**TPR – Nucleoprotein TPR in Gallus gallus**

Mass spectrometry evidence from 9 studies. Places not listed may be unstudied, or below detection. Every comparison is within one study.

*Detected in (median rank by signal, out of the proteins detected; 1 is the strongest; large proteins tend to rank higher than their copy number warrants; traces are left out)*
bursa of Fabricius (Gallus gallus with Reticuloendotheliosis virus) | #23 of 5600 (1 study)
DT40 cells | #270 of 5100 (2 studies, 160 to 370)
embryonic fibroblasts | #260 of 2300 (1 study)
liver | #570 of 5300 (1 study)
chondrogenic micromass culture | #810 of 5900 (1 study)
midbrain | #1200 of 5800 (1 study)
brain | #2000 of 6300 (1 study)

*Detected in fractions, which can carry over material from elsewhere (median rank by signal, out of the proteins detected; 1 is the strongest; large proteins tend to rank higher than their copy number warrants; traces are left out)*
DT40 cells, chromatin | #130 of 4200 (1 study)

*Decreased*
day 6 vs day 1 of chondrogenic culture [chondrogenic micromass cultures from chicken embryonic limb bud chondroprogenitor cells]: 2.3× (n=3)

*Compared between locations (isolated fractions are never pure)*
migrasomes (collagen) vs cell body [Gallus gallus embryo cells]: 2.8× lower (n=3)
migrasomes (trypsin) vs cell body [Gallus gallus embryo cells]: 2.6× lower (n=2)